BADH2 Betaine aldehyde dehydrogenase in Glycine max

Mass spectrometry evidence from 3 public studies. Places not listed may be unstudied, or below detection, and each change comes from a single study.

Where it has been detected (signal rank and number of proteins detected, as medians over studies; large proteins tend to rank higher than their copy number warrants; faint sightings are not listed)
root	#140 of 5500 (1 study)
radicle	#260 of 3100 (1 study)
seed	#460 of 3500 (1 study)